Mif – Macrophage migration inhibitory factor in Cricetulus griseus

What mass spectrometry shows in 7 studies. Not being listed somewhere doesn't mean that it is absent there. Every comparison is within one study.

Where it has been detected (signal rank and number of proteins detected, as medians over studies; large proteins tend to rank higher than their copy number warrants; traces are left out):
- V79 cells | no. 330 of 2200 (1 study)
- CHO cells | no. 290 of 1100 (1 study)
- CHO-K1 cells | no. 1000 of 3700 (4 studies, 360 to 1600)
- CHO-K1GS cells | no. 2100 of 4700 (1 study)

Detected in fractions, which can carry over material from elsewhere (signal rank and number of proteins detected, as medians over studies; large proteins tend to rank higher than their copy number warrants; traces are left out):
- CHO cells, culture medium | no. 83 of 1400 (1 study)